== Homo sapiens T-box transcription factor T (TBXT) ==

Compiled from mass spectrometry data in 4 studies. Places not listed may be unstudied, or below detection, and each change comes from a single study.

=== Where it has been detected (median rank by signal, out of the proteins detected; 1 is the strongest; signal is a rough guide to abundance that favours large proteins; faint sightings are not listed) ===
* lymphoma cell lines  #5100 of 9100 (1 study)
* Merkel cell carcinoma xenograft tumor (Homo sapiens with Mus musculus)  #5600 of 11000 (1 study)

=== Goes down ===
* human UM-Chor1 chordoma cells expressing Cas9; TBXT-inhibiting DARPin D4 vs control DARPin E3_5, both with non-targeting sgRNA: 2.8x (n=3)
* human UM-Chor1 chordoma cells expressing Cas9; TBXT-inhibiting DARPin D4 vs control DARPin E3_5, both with IGFBP3 knockout: 3.4x (n=3)

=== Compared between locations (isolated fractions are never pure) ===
* Homo sapiens; HepG2 cells vs PH5CH hepatocytes: 2.4x lower (n=3)